3-Isopropylmalic acid

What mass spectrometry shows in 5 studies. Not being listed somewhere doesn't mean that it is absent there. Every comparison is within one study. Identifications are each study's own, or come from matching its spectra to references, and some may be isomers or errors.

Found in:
• blood serum (Canis lupus familiaris)  1 study
• saliva (Homo sapiens)  1 study
• blood plasma (Homo sapiens)  1 study
• feces (Mus musculus)  1 study
• colon (Mus musculus)  1 study

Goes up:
• high-cellulose purified diet vs low-fiber purified diet, both with anti-PD-1, in feces of female C57BL/6J mice bearing subcutaneous tumors: 2.5-fold (n=6)
• high-cellulose purified diet with 1.9% inulin vs low-fiber purified diet, both with anti-PD-1, in feces of female C57BL/6J mice bearing subcutaneous tumors: 2.5-fold (n=6)
• high-cellulose purified diet with 8% inulin vs low-fiber purified diet, both with anti-PD-1, in feces of female C57BL/6J mice bearing subcutaneous tumors: 3.1-fold (n=6)